VIT_13s0147g00220, ACT domain-containing protein ACR in Vitis vinifera

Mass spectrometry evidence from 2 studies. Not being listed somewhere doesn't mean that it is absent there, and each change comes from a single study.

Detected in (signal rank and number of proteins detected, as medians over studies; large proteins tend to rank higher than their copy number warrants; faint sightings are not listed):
• leaf petiole | no. 1100 of 3900 (1 study)
• leaf petiole (Vitis vinifera with Grapevine red blotch virus) | no. 1200 of 4000 (1 study)
• berry mesocarp | no. 820 of 1400 (1 study)
• leaf (Vitis vinifera with Grapevine red blotch virus) | no. 1200 of 3000 (1 study)
• leaf | no. 1300 of 2900 (1 study)

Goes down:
• veraison vs pre-veraison, in berry mesocarp of Niagara Rosada grapevine: 1.9-fold (n=3)
• post-veraison vs pre-veraison, in berry mesocarp of Niagara Rosada grapevine: 5.3-fold (n=3)